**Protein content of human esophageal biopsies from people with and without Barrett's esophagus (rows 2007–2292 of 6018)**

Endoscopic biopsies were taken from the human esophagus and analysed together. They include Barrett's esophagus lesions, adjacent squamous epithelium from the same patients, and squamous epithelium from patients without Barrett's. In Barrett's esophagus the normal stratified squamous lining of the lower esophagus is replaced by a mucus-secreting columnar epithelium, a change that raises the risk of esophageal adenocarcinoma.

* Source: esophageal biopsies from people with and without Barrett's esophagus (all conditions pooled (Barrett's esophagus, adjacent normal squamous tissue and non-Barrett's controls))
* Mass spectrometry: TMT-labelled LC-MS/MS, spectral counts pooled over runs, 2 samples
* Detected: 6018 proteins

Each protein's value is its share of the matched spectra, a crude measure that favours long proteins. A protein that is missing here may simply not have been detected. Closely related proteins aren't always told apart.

2007. NCLN BOS complex subunit NCLN  100 ppm
2008. COX7C Cytochrome c oxidase subunit 7C, mitochondrial  100 ppm
2009. RDH12 Retinol dehydrogenase 12  100 ppm
2010. SCARB2 Lysosome membrane protein 2  100 ppm
2011. HNRNPH2 Heterogeneous nuclear ribonucleoprotein H2  100 ppm
2012. BOLA2 BolA-like protein 2  100 ppm
2013. PDHX Pyruvate dehydrogenase protein X component, mitochondrial  100 ppm
2014. CYSRT1 Cysteine-rich tail protein 1  100 ppm
2015. SLC9A1 Sodium/hydrogen exchanger 1  100 ppm
2016. MYDGF Myeloid-derived growth factor  100 ppm
2017. ABHD10 Palmitoyl-protein thioesterase ABHD10, mitochondrial  100 ppm
2018. TPMT Thiopurine S-methyltransferase  100 ppm
2019. LSP1 Lymphocyte-specific protein 1  100 ppm
2020. APRT Adenine phosphoribosyltransferase  100 ppm
2021. EWSR1 RNA-binding protein EWS  100 ppm
2022. SH2D4A SH2 domain-containing protein 4A  100 ppm
2023. TTC1 Tetratricopeptide repeat protein 1  100 ppm
2024. FBP2 Fructose-1,6-bisphosphatase isozyme 2  100 ppm
2025. ATP5MK ATP synthase F(0) complex subunit k, mitochondrial  100 ppm
2026. MCU Calcium uniporter protein, mitochondrial  100 ppm
2027. VSIG1 V-set and immunoglobulin domain-containing protein 1  100 ppm
2028. DNPH1 5-hydroxymethyl-dUMP N-hydrolase  100 ppm
2029. NUP214 Nuclear pore complex protein Nup214  98 ppm, found in 1 of 2
2030. RAP1GDS1 Rap1 GTPase-GDP dissociation stimulator 1  98 ppm
2031. ARFGAP2 ADP-ribosylation factor GTPase-activating protein 2  98 ppm
2032. SHROOM3 Protein Shroom3  98 ppm
2033. DMKN Dermokine  98 ppm
2034. GIT1 ARF GTPase-activating protein GIT1  98 ppm
2035. WASHC2A WASH complex subunit 2A  98 ppm
2036. C5 Complement C5  98 ppm
2037. ADD3 Gamma-adducin  98 ppm
2038. PKN2 Serine/threonine-protein kinase N2  98 ppm
2039. CYRIB CYFIP-related Rac1 interactor B  98 ppm
2040. MPP7 MAGUK p55 subfamily member 7  98 ppm
2041. FLOT2 Flotillin-2  98 ppm
2042. SASH1 SAM and SH3 domain-containing protein 1  98 ppm
2043. ERLIN1 Erlin-1  98 ppm
2044. PROM2 Prominin-2  98 ppm
2045. PSME3 Proteasome activator complex subunit 3  98 ppm
2046. ENAH Protein enabled homolog  98 ppm
2047. SEC63 Translocation protein SEC63 homolog  98 ppm
2048. SUGT1 Protein SGT1 homolog  98 ppm
2049. PTER N-acetyltaurine hydrolase  98 ppm
2050. COQ9 Ubiquinone biosynthesis protein COQ9, mitochondrial  98 ppm
2051. PTBP3 Polypyrimidine tract-binding protein 3  98 ppm
2052. ZFR Zinc finger RNA-binding protein  98 ppm
2053. LACTB Serine beta-lactamase-like protein LACTB, mitochondrial  98 ppm
2054. AP3M1 AP-3 complex subunit mu-1  98 ppm
2055. YBX3 Y-box-binding protein 3  98 ppm
2056. HAGH Hydroxyacylglutathione hydrolase, mitochondrial  98 ppm
2057. CSRP2 Cysteine and glycine-rich protein 2  98 ppm
2058. JPT1 Jupiter microtubule associated homolog 1  98 ppm
2059. ACTR10 Actin-related protein 10  98 ppm
2060. FKBP8 Peptidyl-prolyl cis-trans isomerase FKBP8  98 ppm
2061. RPRD1B Regulation of nuclear pre-mRNA domain-containing protein 1B  98 ppm
2062. ANP32B Acidic leucine-rich nuclear phosphoprotein 32 family member B  98 ppm
2063. PAK1 Serine/threonine-protein kinase PAK 1  98 ppm
2064. C1QBP Complement component 1 Q subcomponent-binding protein, mitochondrial  97 ppm
2065. HINT2 Adenosine 5'-monophosphoramidase HINT2  97 ppm
2066. LHPP Phospholysine phosphohistidine inorganic pyrophosphate phosphatase  97 ppm
2067. MAPK14 Mitogen-activated protein kinase 14  97 ppm
2068. PFDN2 Prefoldin subunit 2  97 ppm
2069. CHID1 Chitinase domain-containing protein 1  97 ppm
2070. PSMD10 26S proteasome non-ATPase regulatory subunit 10  97 ppm
2071. ARL1 ADP-ribosylation factor-like protein 1  97 ppm
2072. KPNA3 Importin subunit alpha-4  97 ppm
2073. EXOC2 Exocyst complex component 2  94 ppm, found in 1 of 2
2074. ASCC3 Activating signal cointegrator 1 complex subunit 3  94 ppm, found in 1 of 2
2075. NFKB1 Nuclear factor NF-kappa-B p105 subunit  94 ppm
2076. RPL37 Large ribosomal subunit protein eL37  94 ppm
2077. CCDC124 Coiled-coil domain-containing protein 124  94 ppm
2078. CPD Carboxypeptidase D  94 ppm
2079. ITGAV Integrin alpha-V  94 ppm
2080. SRC Proto-oncogene tyrosine-protein kinase Src  94 ppm
2081. PHKB Phosphorylase b kinase regulatory subunit beta  94 ppm
2082. DRG1 Developmentally-regulated GTP-binding protein 1  94 ppm
2083. NLRX1 NLR family member X1  94 ppm
2084. REXO2 Oligoribonuclease, mitochondrial  94 ppm
2085. TMEM214 Transmembrane protein 214  94 ppm
2086. TRMT10C tRNA methyltransferase 10 homolog C  94 ppm
2087. RCC1 Regulator of chromosome condensation  94 ppm
2088. PRRC1 Protein PRRC1  94 ppm
2089. MLPH Melanophilin  94 ppm
2090. FBLN5 Fibulin-5  94 ppm
2091. SRSF4 Serine/arginine-rich splicing factor 4  94 ppm
2092. ERBB2 Receptor tyrosine-protein kinase erbB-2  94 ppm
2093. SNX9 Sorting nexin-9  94 ppm
2094. MRPS9 Small ribosomal subunit protein uS9m  94 ppm
2095. CTSC Dipeptidyl peptidase 1  94 ppm
2096. SULT1B1 Sulfotransferase 1B1  94 ppm
2097. G3BP2 Ras GTPase-activating protein-binding protein 2  94 ppm
2098. EIF4H Eukaryotic translation initiation factor 4H  94 ppm
2099. PALMD Palmdelphin  94 ppm
2100. TOMM40 Mitochondrial import receptor subunit TOM40 homolog  94 ppm
2101. COX7A2 Cytochrome c oxidase subunit 7A2, mitochondrial  94 ppm
2102. COG3 Conserved oligomeric Golgi complex subunit 3  94 ppm
2103. RBBP7 Histone-binding protein RBBP7  94 ppm
2104. PDE12 2',5'-phosphodiesterase 12  94 ppm
2105. GSTM2 Glutathione S-transferase Mu 2  94 ppm
2106. NDUFB8 NADH dehydrogenase [ubiquinone] 1 beta subcomplex subunit 8, mitochondrial  94 ppm
2107. ARRB1 Beta-arrestin-1  94 ppm
2108. C8B Complement component C8 beta chain  94 ppm
2109. DIAPH2 Protein diaphanous homolog 2  94 ppm
2110. LYPLAL1 Lysophospholipase-like protein 1  94 ppm
2111. SF3B5 Splicing factor 3B subunit 5  94 ppm
2112. DOCK7 Dedicator of cytokinesis protein 7  91 ppm, found in 1 of 2
2113. USP24 Ubiquitin carboxyl-terminal hydrolase 24  91 ppm, found in 1 of 2
2114. LMCD1 LIM and cysteine-rich domains protein 1  91 ppm
2115. SEC24D Protein transport protein Sec24D  91 ppm
2116. VILL Villin-like protein  91 ppm
2117. PNPT1 Polyribonucleotide nucleotidyltransferase 1, mitochondrial  91 ppm
2118. MOV10 Helicase MOV-10  91 ppm
2119. HOOK2 Protein Hook homolog 2  91 ppm
2120. MRE11 Double-strand break repair protein MRE11  91 ppm
2121. AKAP12 A-kinase anchor protein 12  91 ppm
2122. FAT2 Protocadherin Fat 2  91 ppm
2123. CCAR1 Cell division cycle and apoptosis regulator protein 1  91 ppm
2124. TBRG4 FAST kinase domain-containing protein 4  91 ppm
2125. MVD Diphosphomevalonate decarboxylase  91 ppm
2126. QDPR Dihydropteridine reductase  91 ppm
2127. ESRP2 Epithelial splicing regulatory protein 2  91 ppm
2128. PCYT1A Choline-phosphate cytidylyltransferase A  91 ppm
2129. GALK1 Galactokinase  91 ppm
2130. PRPF31 U4/U6 small nuclear ribonucleoprotein Prp31  91 ppm
2131. MCM5 DNA replication licensing factor MCM5  91 ppm
2132. ACAD8 Isobutyryl-CoA dehydrogenase, mitochondrial  91 ppm
2133. LTBP1 Latent-transforming growth factor beta-binding protein 1  91 ppm
2134. ATXN10 Ataxin-10  91 ppm
2135. TCAF2 TRPM8 channel-associated factor 2  91 ppm
2136. FAM107B Protein FAM107B  91 ppm
2137. VAMP8 Vesicle-associated membrane protein 8  91 ppm
2138. MAP2K1 Dual specificity mitogen-activated protein kinase kinase 1  91 ppm
2139. CARM1 Histone-arginine methyltransferase CARM1  91 ppm
2140. COASY Bifunctional coenzyme A synthase  91 ppm
2141. EPHA2 Ephrin type-A receptor 2  91 ppm
2142. FAF1 FAS-associated factor 1  91 ppm
2143. NDUFB5 NADH dehydrogenase [ubiquinone] 1 beta subcomplex subunit 5, mitochondrial  91 ppm
2144. SIRT2 NAD-dependent protein deacetylase sirtuin-2  91 ppm
2145. TSFM Elongation factor Ts, mitochondrial  91 ppm
2146. PRKRA Interferon-inducible double-stranded RNA-dependent protein kinase activator A  91 ppm
2147. FAH Fumarylacetoacetase  91 ppm
2148. VPS45 Vacuolar protein sorting-associated protein 45  91 ppm
2149. AGPS Alkyldihydroxyacetonephosphate synthase, peroxisomal  91 ppm
2150. SMS Spermine synthase  91 ppm
2151. INPP1 Inositol polyphosphate 1-phosphatase  91 ppm
2152. ATAD1 Outer mitochondrial transmembrane helix translocase  91 ppm
2153. ARF4 ADP-ribosylation factor 4  91 ppm
2154. SCAMP2 Secretory carrier-associated membrane protein 2  91 ppm
2155. SAP18 Histone deacetylase complex subunit SAP18  91 ppm
2156. NDUFS7 NADH dehydrogenase [ubiquinone] iron-sulfur protein 7, mitochondrial  91 ppm
2157. PLPBP Pyridoxal phosphate homeostasis protein  91 ppm
2158. CBX3 Chromobox protein homolog 3  91 ppm
2159. MGST3 Glutathione S-transferase 3, mitochondrial  91 ppm
2160. SDC1 Syndecan-1  91 ppm
2161. NDUFA11 NADH dehydrogenase [ubiquinone] 1 alpha subcomplex subunit 11  91 ppm
2162. MAGOH Protein mago nashi homolog  91 ppm
2163. PYCARD Apoptosis-associated speck-like protein containing a CARD  91 ppm
2164. H1-1 Histone H1.1  91 ppm
2165. ABAT 4-aminobutyrate aminotransferase, mitochondrial  91 ppm
2166. RNASET2 Ribonuclease T2  91 ppm
2167. CLASP1 CLIP-associating protein 1  88 ppm, found in 1 of 2
2168. EPB41 Protein 4.1  88 ppm, found in 1 of 2
2169. COPG2 Coatomer subunit gamma-2  88 ppm, found in 1 of 2
2170. HTT Huntingtin  88 ppm, found in 1 of 2
2171. SYK Tyrosine-protein kinase SYK  88 ppm, found in 1 of 2
2172. PALM2AKAP2 PALM2-AKAP2 fusion protein  88 ppm
2173. ST14 Suppressor of tumorigenicity 14 protein  88 ppm
2174. NRDC Nardilysin  88 ppm
2175. GLYR1 Cytokine-like nuclear factor N-PAC  88 ppm
2176. UBA3 NEDD8-activating enzyme E1 catalytic subunit  88 ppm
2177. KRT3 Keratin, type II cytoskeletal 3  88 ppm
2178. PPM1G Protein phosphatase 1G  88 ppm
2179. SLMAP Sarcolemmal membrane-associated protein  88 ppm
2180. ADSL Adenylosuccinate lyase  88 ppm
2181. ITCH E3 ubiquitin-protein ligase Itchy homolog  88 ppm
2182. MCM2 DNA replication licensing factor MCM2  88 ppm
2183. GATAD2A Transcriptional repressor p66-alpha  88 ppm
2184. CIAPIN1 Anamorsin  88 ppm
2185. RASAL1 RasGAP-activating-like protein 1  88 ppm
2186. ERC1 ELKS/Rab6-interacting/CAST family member 1  88 ppm
2187. NECTIN1 Nectin-1  88 ppm
2188. CHERP Calcium homeostasis endoplasmic reticulum protein  88 ppm
2189. B2M Beta-2-microglobulin  88 ppm
2190. ARGLU1 Arginine and glutamate-rich protein 1  88 ppm
2191. RBM39 RNA-binding protein 39  88 ppm
2192. CD55 Complement decay-accelerating factor  88 ppm
2193. CUL4B Cullin-4B  88 ppm
2194. LMOD1 Leiomodin-1  88 ppm
2195. IGBP1 Immunoglobulin-binding protein 1  88 ppm
2196. CTNNBL1 Beta-catenin-like protein 1  88 ppm
2197. UFD1 Ubiquitin recognition factor in ER-associated degradation protein 1  88 ppm
2198. GSTT1 Glutathione S-transferase theta-1  88 ppm
2199. LSR Lipolysis-stimulated lipoprotein receptor  88 ppm
2200. CTR9 RNA polymerase-associated protein CTR9 homolog  88 ppm
2201. HMGN4 High mobility group nucleosome-binding domain-containing protein 4  88 ppm
2202. PURB Transcriptional regulator protein Pur-beta  88 ppm
2203. CHMP1B Charged multivesicular body protein 1b  88 ppm
2204. MFAP1 Microfibrillar-associated protein 1  88 ppm
2205. GM2A Ganglioside GM2 activator  88 ppm
2206. CISD2 CDGSH iron-sulfur domain-containing protein 2  88 ppm
2207. RRAGA Ras-related GTP-binding protein A  88 ppm
2208. COL3A1 Collagen alpha-1(III) chain  88 ppm
2209. APOC3 Apolipoprotein C-III  88 ppm
2210. MOB1A MOB kinase activator 1A  88 ppm
2211. RALB Ras-related protein Ral-B  88 ppm
2212. TMEM33 Transmembrane protein 33  88 ppm
2213. ROCK1 Rho-associated protein kinase 1  85 ppm, found in 1 of 2
2214. SEPTIN5 Septin-5  85 ppm, found in 1 of 2
2215. COL12A1 Collagen alpha-1(XII) chain  85 ppm, found in 1 of 2
2216. ABCC1 Multidrug resistance-associated protein 1  85 ppm, found in 1 of 2
2217. PPP5C Serine/threonine-protein phosphatase 5  85 ppm, found in 1 of 2
2218. EXOSC10 Exosome complex component 10  85 ppm, found in 1 of 2
2219. ARHGEF10L Rho guanine nucleotide exchange factor 10-like protein  85 ppm, found in 1 of 2
2220. EXPH5 Exophilin-5  85 ppm, found in 1 of 2
2221. POLR2B DNA-directed RNA polymerase II subunit RPB2  85 ppm, found in 1 of 2
2222. HRNR Hornerin  85 ppm, found in 1 of 2
2223. ACAD10 Acyl-CoA dehydrogenase family member 10  85 ppm, found in 1 of 2
2224. CAMSAP3 Calmodulin-regulated spectrin-associated protein 3  85 ppm, found in 1 of 2
2225. PURA Transcriptional activator protein Pur-alpha  85 ppm
2226. PLVAP Plasmalemma vesicle-associated protein  85 ppm
2227. IPO4 Importin-4  85 ppm
2228. USP8 Ubiquitin carboxyl-terminal hydrolase 8  85 ppm
2229. ZDHHC5 Palmitoyltransferase ZDHHC5  85 ppm
2230. IGFBP2 Insulin-like growth factor-binding protein 2  85 ppm
2231. ATP6V1C1 V-type proton ATPase subunit C 1  85 ppm
2232. GNAQ Guanine nucleotide-binding protein G(q) subunit alpha  85 ppm
2233. ABCF3 ATP-binding cassette sub-family F member 3  85 ppm
2234. CYP51A1 Lanosterol 14-alpha demethylase  85 ppm
2235. PSMB9 Proteasome subunit beta type-9  84 ppm
2236. DAG1 Dystroglycan 1  84 ppm
2237. CTNNBIP1 Beta-catenin-interacting protein 1  84 ppm
2238. CRISP3 Cysteine-rich secretory protein 3  84 ppm
2239. PTN Pleiotrophin  84 ppm
2240. PTMS Parathymosin  84 ppm
2241. CLPP ATP-dependent Clp protease proteolytic subunit, mitochondrial  84 ppm
2242. AUP1 Lipid droplet-regulating VLDL assembly factor AUP1  84 ppm
2243. STAM Signal transducing adapter molecule 1  84 ppm
2244. SOWAHC Ankyrin repeat domain-containing protein SOWAHC  84 ppm
2245. RDH11 Retinol dehydrogenase 11  84 ppm
2246. LARP4B La-related protein 4B  84 ppm
2247. ATP5ME ATP synthase F(0) complex subunit e, mitochondrial  84 ppm
2248. MACROD1 ADP-ribose glycohydrolase MACROD1  84 ppm
2249. PEX19 Peroxisomal biogenesis factor 19  84 ppm
2250. SPRR2F Small proline-rich protein 2F  84 ppm
2251. GJB2 Gap junction beta-2 protein  84 ppm
2252. PPP1R8 Nuclear inhibitor of protein phosphatase 1  84 ppm
2253. NDUFA2 NADH dehydrogenase [ubiquinone] 1 alpha subcomplex subunit 2  84 ppm
2254. EIF4E2 Eukaryotic translation initiation factor 4E type 2  84 ppm
2255. RIDA 2-iminobutanoate/2-iminopropanoate deaminase  84 ppm
2256. NUDCD2 NudC domain-containing protein 2  84 ppm
2257. DCTD Deoxycytidylate deaminase  84 ppm
2258. APOO MICOS complex subunit MIC26  84 ppm
2259. PPM1F Protein phosphatase 1F  84 ppm
2260. CPB1 Carboxypeptidase B  84 ppm
2261. MROH1 Maestro heat-like repeat-containing protein family member 1  81 ppm, found in 1 of 2
2262. MON2 Protein MON2 homolog  81 ppm, found in 1 of 2
2263. CEP170B Centrosomal protein of 170 kDa protein B  81 ppm, found in 1 of 2
2264. ARHGEF12 Rho guanine nucleotide exchange factor 12  81 ppm, found in 1 of 2
2265. LRRC40 Leucine-rich repeat-containing protein 40  81 ppm, found in 1 of 2
2266. CGNL1 Cingulin-like protein 1  81 ppm, found in 1 of 2
2267. YLPM1 YLP motif-containing protein 1  81 ppm, found in 1 of 2
2268. C7 Complement component C7  81 ppm, found in 1 of 2
2269. CROCC Rootletin  81 ppm, found in 1 of 2
2270. VWF von Willebrand factor  81 ppm, found in 1 of 2
2271. ZZEF1 Zinc finger ZZ-type and EF-hand domain-containing protein 1  81 ppm
2272. LAMA2 Laminin subunit alpha-2  81 ppm
2273. ITPKC Inositol-trisphosphate 3-kinase C  81 ppm
2274. CERT1 Ceramide transfer protein  81 ppm
2275. UPF2 Regulator of nonsense transcripts 2  81 ppm
2276. STARD10 START domain-containing protein 10  81 ppm
2277. COG5 Conserved oligomeric Golgi complex subunit 5  81 ppm
2278. SERPINB8 Serpin B8  81 ppm
2279. PCDH1 Protocadherin-1  81 ppm
2280. CAVIN3 Caveolae-associated protein 3  81 ppm
2281. TJP3 Tight junction protein ZO-3  81 ppm
2282. MSH2 DNA mismatch repair protein Msh2  81 ppm
2283. NDUFAF2 NADH dehydrogenase [ubiquinone] 1 alpha subcomplex assembly factor 2  81 ppm
2284. AIP AH receptor-interacting protein  81 ppm
2285. GOLGA5 Golgin subfamily A member 5  81 ppm
2286. ARFGEF1 Brefeldin A-inhibited guanine nucleotide-exchange protein 1  81 ppm
2287. CPOX Oxygen-dependent coproporphyrinogen-III oxidase, mitochondrial  81 ppm
2288. COL17A1 Collagen alpha-1(XVII) chain  81 ppm
2289. MAP1S Microtubule-associated protein 1S  81 ppm
2290. ACSF3 Malonate--CoA ligase ACSF3, mitochondrial  81 ppm
2291. CLPTM1 Putative lipid scramblase CLPTM1  81 ppm
2292. NHLRC2 NHL repeat-containing protein 2  81 ppm